== spoIIAB (Anti-sigma F factor), Clostridioides difficile [Q189W4] ==

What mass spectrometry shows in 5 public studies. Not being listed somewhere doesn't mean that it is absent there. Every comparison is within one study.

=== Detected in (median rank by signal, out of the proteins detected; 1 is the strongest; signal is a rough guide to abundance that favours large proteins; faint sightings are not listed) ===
  spores [no. 330 of 1100 (1 study)]
  cultured cells (Clostridioides difficile with Agathobacter rectalis) [no. 520 of 1700 (1 study)]
  cultured cells [no. 600 of 1600 (3 studies, 330 to 870)]

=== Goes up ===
  spores vs vegetative cells [spores of Clostridioides difficile 630 vs vegetative cells of Clostridioides difficile 630 grown in culture]: 17× (n=3)

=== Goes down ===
  co-culture with Agathobacter rectalis vs mono-culture [Clostridioides difficile 630 grown anaerobically in mGAM medium]: 1.8× (n=4)